**Ribosome quality control complex subunit TCF25 (TCF25) in Homo sapiens (entries 1 to 282 of 564)**

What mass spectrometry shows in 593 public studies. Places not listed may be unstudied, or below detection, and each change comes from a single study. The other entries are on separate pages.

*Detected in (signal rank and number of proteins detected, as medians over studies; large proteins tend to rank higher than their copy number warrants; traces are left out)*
MCF7 and T47D cells: #780 of 7400 (1 study)
IGROV1 cells: #740 of 5200 (1 study)
SNU-C5 cells (Homo sapiens with Escherichia coli): #1100 of 9100 (1 study)
SNU-C5 cells: #1000 of 8000 (1 study)
MRC-5 cells (Homo sapiens with Simian adenovirus Y25 with Severe acute respiratory syndrome coronavirus 2): #980 of 5900 (1 study)
MRC-5 cells: #1100 of 5900 (1 study)
1BR3-hTERT cells: #1300 of 7400 (1 study)
ES-2 cells: #1100 of 4800 (1 study)
ERα-CALUX cells: #1200 of 4700 (1 study)
HCT116 cells: #1300 of 5300 (33 studies, middle half 1000 to 1800)
prostate cancer cells: #1700 of 9600 (1 study)
GSC456 glioblastoma stem cells: #1600 of 7000 (1 study)
CaOV3 cells: #1400 of 5000 (1 study)
SiHa cells (Homo sapiens with Human papillomavirus type 16): #1300 of 3900 (1 study)
JHOC-5 cells: #1700 of 6900 (2 studies, 1300 to 2100)
KBM-7 cells: #1900 of 7500 (1 study)
lung endothelial cells: #2000 of 8500 (1 study)
GP2d cells: #1700 of 6200 (1 study)
myotubes: #1600 of 4800 (1 study)
brain endothelial cells: #2100 of 8500 (1 study)
aortic endothelial cells: #2100 of 8600 (1 study)
kidney endothelial cells: #2100 of 8500 (1 study)
hippocampal graft (Homo sapiens with Mus musculus): #2000 of 7600 (1 study)
HK-2 cells (Homo sapiens with Severe acute respiratory syndrome coronavirus 2): #1500 of 4300 (1 study)
cardiac endothelial cells: #2100 of 8400 (1 study)
osteoblasts: #2000 of 7100 (1 study)
NCI-H929 cells: #2200 of 8500 (1 study)
HUVEC-CS cells: #1900 of 5900 (1 study)
OVSAHO cells: #1700 of 5000 (1 study)
dentate gyrus: #1700 of 4900 (1 study)
liver endothelial cells: #2300 of 8400 (1 study)
RKO cells: #1900 of 5600 (8 studies, middle half 1600 to 2700)
SK-OV-3 cells: #1700 of 4800 (3 studies, 1400 to 2500)
AC16 cells (Homo sapiens with Severe acute respiratory syndrome coronavirus 2): #1700 of 4400 (1 study)
hTERT RPE-1 cells: #2100 of 7100 (3 studies, 1800 to 2400)
telencephalic organoids: #1900 of 5900 (1 study)
iPSC-derived neural cells: #2300 of 8300 (1 study)
UPMD2 cells: #1400 of 3200 (1 study)
LM2 cells: #2200 of 7400 (1 study)
SaOS-2 cells: #2200 of 7000 (1 study)
adrenal gland: #2100 of 6300 (1 study)
granulosa cells: #1800 of 4600 (3 studies, 1400 to 3100)
colon cancer cells: #2100 of 6100 (1 study)
BT-20 cells: #2500 of 8100 (1 study)
A549 cells (Homo sapiens with Simian adenovirus Y25 with Severe acute respiratory syndrome coronavirus 2): #2200 of 6400 (1 study)
A-498 cells: #2000 of 5300 (2 studies)
blood outgrowth endothelial cells: #2500 of 8300 (1 study)
A673 cells: #2100 of 5900 (2 studies, 1200 to 3100)
CA1 region of hippocampus: #2000 of 5300 (1 study)
QBI-293 cells: #2300 of 7000 (1 study)
bone marrow mesenchymal stem cells: #2400 of 7100 (1 study)
ARPE-19 cells: #2600 of 8300 (1 study)
TIG-3 cells: #2300 of 6700 (1 study)
induced neurons: #2500 of 7600 (3 studies, 1800 to 2500)
kidney tubular epithelial cells: #2700 of 9200 (1 study)
92-1 cells: #1600 of 2900 (1 study)
SU-DIPGXIII cells: #1500 of 2600 (1 study)
liver sinusoidal endothelial cells: #2400 of 6800 (1 study)
SK-MEL-28 cells: #3100 of 11000 (1 study)
Ishikawa cells: #2200 of 5400 (2 studies, 1700 to 2700)
tumor pericytes: #2300 of 5600 (1 study)
KURAMOCHI cells: #2200 of 5100 (1 study)
HAP1 cells: #2600 of 7000 (12 studies, middle half 1900 to 3200)
hepatic stellate cells: #2500 of 6400 (1 study)
prostate tumor orthograft (Homo sapiens with Mus musculus): #1600 of 2700 (1 study)
LNCaP AI cells: #2500 of 6700 (1 study)
MO3.13 cells: #1700 of 3100 (1 study)
fibroblasts (Homo sapiens with Murine respirovirus): #2700 of 7300 (1 study)
Merkel cell carcinoma xenograft tumor (Homo sapiens with Mus musculus): #3200 of 11000 (1 study)
JJN-3 cells: #2900 of 8400 (1 study)
mesenchymal stem cells: #2600 of 6900 (2 studies, 2100 to 3100)
LNCaP cells: #2400 of 6000 (7 studies, 1300 to 3900)
ovarian clear cell carcinoma cells: #2500 of 6100 (1 study)
MCF-7 cells: #2200 of 4800 (26 studies, middle half 1800 to 2500)
diffuse intrinsic pontine glioma cells: #1800 of 3300 (1 study)
LS180 cells: #3300 of 11000 (1 study)
glioblastoma cells: #3000 of 8700 (2 studies, 2300 to 3600)
neural progenitor cells: #2700 of 7300 (3 studies, 2400 to 4800)
MEL202 R625G-DEG cells: #2800 of 7900 (1 study)
OCI-AML3 cells: #2500 of 6000 (1 study)
iPSC-derived neuronal cells: #2800 of 7600 (1 study)
Huh7 cells (Homo sapiens with MERS coronavirus): #2700 of 6900 (1 study)
mature monocyte-derived dendritic cells: #2000 of 3800 (1 study)
AC16 cells: #2600 of 6500 (2 studies, 2400 to 2800)
valve interstitial cells: #2800 of 7600 (1 study)
monocyte-derived mature dendritic cells (Homo sapiens with Human alphaherpesvirus 1): #2000 of 3900 (1 study)
NIH:OVCAR-3 cells: #2300 of 4900 (1 study)
pluripotent stem cell-derived neurons: #2100 of 4100 (1 study)
iPSC-derived cardioids: #2200 of 4600 (1 study)
U2OS cells: #2800 of 7000 (10 studies, middle half 2600 to 3100)
SQ20B cells: #1900 of 3200 (1 study)
KM12L4a cells: #2500 of 5600 (1 study)
hTERT-BJ-5ta fibroblasts: #1600 of 2300 (1 study)
entorhinal cortex: #2300 of 4800 (1 study)
A549 cells (Homo sapiens with Human adenovirus C serotype 5): #2500 of 5600 (1 study)
TEX cells: #2700 of 6800 (1 study)
D283 Med cells: #3300 of 9600 (1 study)
dermal microvascular endothelial cells: #2700 of 6500 (1 study)
U251 cells: #2700 of 6600 (2 studies, 2500 to 2900)
cortical organoids: #2400 of 4800 (3 studies, 2300 to 2500)
monocyte-derived macrophages: #2600 of 5700 (3 studies, 2400 to 3500)
HUVEC: #3100 of 8500 (3 studies, 2000 to 4900)
fibroblasts: #2800 of 6800 (5 studies, 2700 to 4400)
JeKo-1 cells: #2500 of 5500 (1 study)
cerebral organoids: #2800 of 6800 (5 studies, 2100 to 4400)
A549-hACE2 cells: #2800 of 6700 (1 study)
HaCaT cells (Homo sapiens with Human alphaherpesvirus 1): #2600 of 5800 (1 study)
BJ-5ta cells: #2800 of 6400 (1 study)
brain organoids (Homo sapiens with Oropouche virus): #2500 of 5200 (1 study)
ovarian tumor: #3000 of 7300 (3 studies, 2300 to 3600)
LM3 cells: #2500 of 5300 (1 study)
H226 cells: #1900 of 3100 (1 study)
neurons: #2600 of 5800 (1 study)
iPSC-derived astrocytes (Homo sapiens with JC polyomavirus): #3000 of 7600 (1 study)
Jurkat cells: #3100 of 7700 (5 studies, 2400 to 4200)
monocyte-derived mature dendritic cells: #2200 of 3900 (1 study)
parietal cortex: #2100 of 3700 (1 study)
OV231 cells: #3000 of 7200 (1 study)
iPSC-derived dopaminergic neurons: #3300 of 8800 (1 study)
double-positive cells: #2700 of 5800 (1 study)
NCI-H1568 cells: #3000 of 7200 (1 study)
embryoid bodies: #3000 of 7200 (1 study)
A549 cells (Homo sapiens with Influenza A virus): #3000 of 7100 (4 studies, 2100 to 4300)
hippocampus: #2500 of 4700 (2 studies, 2100 to 2900)
NALM-6 cells: #3200 of 8100 (1 study)
A549-hACE2 cells (Homo sapiens with Severe acute respiratory syndrome coronavirus 2): #2900 of 6700 (1 study)
midbrain organoids: #2800 of 6300 (1 study)
lentoid bodies: #3400 of 8700 (1 study)
THP-1 cells (Homo sapiens with Semliki Forest virus): #2500 of 4900 (1 study)
HSMM-C3 cells: #2300 of 4100 (1 study)
H4 cells: #2600 of 5100 (1 study)
skin fibroblasts: #2400 of 4500 (6 studies, 1800 to 3400)
endothelial colony forming cells: #3300 of 8300 (1 study)
neural stem cells: #3300 of 8400 (2 studies, 2300 to 4400)
Kasumi-1 cells: #2500 of 4500 (3 studies, 1600 to 2500)
H1299 cells: #3200 of 7500 (2 studies, 3000 to 3300)
OCI-AML2 cells: #2900 of 6100 (1 study)
cultured cancer cells: #3400 of 8300 (1 study)
SCC13 cells: #2400 of 4400 (1 study)
Caki-2 cells: #2100 of 3300 (1 study)
prostate cancer organoids: #3100 of 7100 (1 study)
OECM-1 cells: #3000 of 6700 (1 study)
sperm: #3100 of 6800 (2 studies, 3000 to 3100)
nasal epithelium ALI culture: #2400 of 4300 (1 study)
UM-UC-3 cells: #2400 of 4100 (2 studies, 1800 to 3000)
KM12C cells: #3100 of 6800 (1 study)
Calu-3 cells (Homo sapiens with Severe acute respiratory syndrome coronavirus 2): #3200 of 7400 (3 studies, 2800 to 3600)
A549 cells: #3200 of 7200 (19 studies, middle half 2900 to 3900)
LP-1 cells: #3400 of 8100 (1 study)
UPMM2 cells: #2100 of 3000 (1 study)
NCI-H292 cells: #2900 of 6000 (1 study)
22Rv1 cells: #2900 of 6000 (4 studies, 2500 to 3700)
Huh7 cells: #3300 of 7600 (7 studies, 2400 to 3800)
Huh7 cells (Homo sapiens with Severe acute respiratory syndrome coronavirus 2): #3300 of 7600 (1 study)
HFF-1 cells (Homo sapiens with Human betaherpesvirus 5): #2700 of 5100 (1 study)
NB4 cells: #3000 of 6000 (1 study)
myoblasts (Homo sapiens with Zika virus): #2200 of 3300 (1 study)
nasal epithelium ALI culture (Homo sapiens with Severe acute respiratory syndrome coronavirus 2): #2500 of 4300 (1 study)
HEK293 cells: #3200 of 7100 (28 studies, middle half 2700 to 4100)
Huh1 cells: #2900 of 5900 (2 studies, 2000 to 3800)
SW1990 cells: #3200 of 7000 (1 study)
U-937 cells: #3100 of 6500 (2 studies)
perirhinal cortex: #2700 of 4900 (1 study)
myoblasts: #2200 of 3400 (1 study)
U-87 MG cells: #3400 of 7900 (2 studies, 2600 to 4200)
bone marrow mesenchymal stromal cells: #2900 of 5800 (1 study)
MDA-MB-415 cells: #2400 of 4000 (1 study)
OCI-AML5 cells: #3000 of 5900 (1 study)
EBC-1 cells: #3200 of 7100 (1 study)
CD4+ T cells: #3400 of 7700 (1 study)
iPSC-derived astrocytes: #3200 of 6900 (3 studies, 2500 to 3700)
induced pluripotent stem cells: #3400 of 7800 (12 studies, middle half 2800 to 4000)
iPSC-derived microglia: #3200 of 6700 (2 studies, 2100 to 4300)
Hep3B2.1-7 cells: #3200 of 6600 (1 study)
Expi293F cells: #2300 of 3400 (1 study)
293T cells: #3400 of 7600 (1 study)
NT2-D1 cells: #2700 of 4800 (1 study)
iPSC-derived cortical neurons: #2900 of 5500 (2 studies, 1400 to 4400)
medulloblastoma: #3400 of 7700 (2 studies, 3300 to 3500)
ACHN cells: #2300 of 3400 (1 study)
GAMG cells: #3300 of 7000 (2 studies, 3200 to 3300)
medulloblastoma tumor: #3600 of 8300 (1 study)
organotypic epidermis: #3200 of 6700 (1 study)
1321N1 cells: #4100 of 11000 (1 study)
CD34+ hematopoietic stem/progenitor cells: #3300 of 7000 (1 study)
293T cells (Homo sapiens with Severe acute respiratory syndrome coronavirus 2): #3400 of 7600 (1 study)
LS174T cells: #2300 of 3500 (1 study)
keratinocytes: #2600 of 4300 (1 study)
A549 cells (Homo sapiens with Influenza B virus): #2900 of 5300 (1 study)
KM12 cells: #3200 of 6700 (1 study)
SKOV3-IP1 cells: #3200 of 6300 (1 study)
pericytes: #3200 of 6500 (1 study)
neuroepithelial stem cells: #2300 of 3200 (1 study)
NCI-H1975 cells: #3500 of 7900 (1 study)
LX-2 cells: #3400 of 7300 (2 studies, 3100 to 3700)
pancreatic islets: #3300 of 6900 (1 study)
CCRF-CEM cells: #2400 of 3600 (1 study)
HepG2 cells: #3600 of 7900 (10 studies, middle half 3000 to 4500)
foreskin fibroblasts: #3400 of 7200 (1 study)
Calu-3 cells: #3500 of 7400 (2 studies, 3300 to 3600)
SNU-423 cells: #3300 of 6600 (1 study)
SK-MEL-239 cells: #2800 of 4700 (1 study)
HEK293T cells (Homo sapiens with Severe acute respiratory syndrome coronavirus 2): #2900 of 5200 (1 study)
SW48 cells: #2300 of 3400 (1 study)
fibroblasts (Homo sapiens with human cytomegalovirus): #3300 of 6600 (1 study)
THP-1 cells: #3200 of 6200 (4 studies, 2600 to 3800)
Huh7 cells (Homo sapiens with SARS coronavirus): #3300 of 6500 (1 study)
lymphoma cell lines: #3900 of 9100 (1 study)
SCaBER cells: #3000 of 5400 (1 study)
glioma stem cells: #3800 of 8500 (2 studies, 3400 to 4100)
PNT1A cells: #3000 of 5300 (1 study)
osteosarcoma cells: #3400 of 7100 (1 study)
SH-SY5Y cells: #3800 of 8400 (9 studies, middle half 3400 to 4700)
cardiac organoids: #3300 of 6600 (1 study)
EOL-1 cells: #3200 of 5900 (1 study)
HFFF-TERT fibroblasts (Homo sapiens with Human betaherpesvirus 5): #3400 of 7000 (2 studies, 2900 to 4000)
cancer-associated fibroblasts: #3400 of 6700 (2 studies, 3100 to 3600)
HaCaT cells: #3800 of 8400 (3 studies, 2600 to 5700)
A1847 cells: #2700 of 4400 (1 study)
prefrontal cortex: #3800 of 8500 (1 study)
RC-K8 cells: #3700 of 7800 (1 study)
exocrine pancreas: #3400 of 6700 (1 study)
A549 cells (Homo sapiens with Severe acute respiratory syndrome coronavirus 2): #3200 of 6000 (2 studies, 3100 to 3300)
Caco-2 cells: #3600 of 7400 (1 study)
bladder cancer cell lines: #2900 of 4900 (1 study)
iPSC-derived midbrain dopaminergic neurons: #3500 of 6800 (2 studies, 2300 to 4600)
giant cell tumor of bone cells: #3500 of 7000 (1 study)
HEK293T cells: #3200 of 5800 (31 studies, middle half 2600 to 3800)
OPM-2 cells: #3800 of 8100 (1 study)
HT-1080 cells: #3400 of 6600 (4 studies, 2300 to 3600)
synovial fibroblasts: #3300 of 6000 (1 study)
Caco-2 cells (Homo sapiens with Severe acute respiratory syndrome coronavirus 2): #3600 of 7400 (1 study)
KG-1 cells: #3300 of 6000 (1 study)
SW480 cells: #3800 of 7900 (5 studies, 1400 to 6300)
oral squamous cell carcinoma: #2900 of 4600 (1 study)
HT-29 cells: #3700 of 7500 (5 studies, 1900 to 5100)
bone marrow plasma cells: #3000 of 4900 (2 studies, 2600 to 3400)
iPSC-derived myoblasts: #3200 of 5700 (1 study)
MM.1S cells: #3400 of 6400 (6 studies, 2600 to 4000)
Ewing sarcoma xenograft tumors (Homo sapiens with Mus musculus): #3200 of 5600 (1 study)
microglia: #3600 of 7200 (1 study)
H9 embryonic stem cells: #2900 of 4600 (1 study)
HFF-1 cells: #3600 of 7200 (2 studies, 2400 to 4800)
dermal lymphatic endothelial cells: #2900 of 4600 (1 study)
SD-1 cells: #3200 of 5700 (1 study)
aortic smooth muscle cells: #3100 of 5300 (1 study)
TT cells: #3900 of 8100 (1 study)
colon organoids: #3700 of 7500 (1 study)
DAOY cells: #3600 of 7000 (1 study)
K029A cells: #3500 of 6600 (1 study)
UT-7 cells: #3300 of 5900 (1 study)
HFFF-TERT fibroblasts (Homo sapiens with human cytomegalovirus): #3700 of 7300 (1 study)
articular chondrocytes: #3700 of 7200 (1 study)
retinal pigment epithelium: #3700 of 7100 (1 study)
cancer cell lines: #3600 of 6900 (2 studies, 2800 to 4500)
BLM cells: #3900 of 7700 (1 study)
iPSC-derived cardiac cells: #3600 of 6800 (1 study)
BT-549 cells: #3700 of 7000 (3 studies, 3200 to 4200)
fibroblasts (Homo sapiens with Human betaherpesvirus 5): #3600 of 6900 (1 study)
craniopharyngioma: #3200 of 5300 (1 study)
MAST109 cells: #4100 of 8700 (1 study)
KMS-34 cells: #3000 of 4700 (1 study)
A549-ACE2 cells (Homo sapiens with Severe acute respiratory syndrome coronavirus 2): #3300 of 5700 (3 studies, 2500 to 4000)
stem cell-derived cerebral organoids: #3300 of 5600 (1 study)
Flp-In T-REx 293 cells: #4000 of 8300 (1 study)
stem cell-derived islets: #3000 of 4700 (1 study)
astrocytes: #3300 of 5600 (1 study)
NCI-H2030 cells: #3500 of 6200 (1 study)
pancreatic tumor: #4100 of 8200 (2 studies, 3300 to 4800)
iPSC-derived neurons: #3900 of 7500 (4 studies, 2800 to 4400)
MIA PaCa-2 cells: #3500 of 6100 (5 studies, 2700 to 4200)
induced hepatocytes: #3400 of 5900 (1 study)
A549-ACE2 cells: #3400 of 5700 (3 studies, 2500 to 3900)
OVCAR-8 cells: #3600 of 6300 (2 studies, 3000 to 4200)
blastocyst: #3400 of 5800 (1 study)
MelJuSo cells: #3700 of 6700 (1 study)
transplanted colon organoids: #3700 of 6700 (1 study)
iPSC-derived macrophages: #3800 of 7200 (2 studies, 3500 to 4100)
A375 cells: #4200 of 8600 (2 studies, 3400 to 4900)
hESC-derived organoids: #3800 of 7200 (1 study)
iPSC-derived retinal pigment epithelium: #3900 of 7600 (1 study)
AML cells: #3500 of 6000 (3 studies, 3000 to 4200)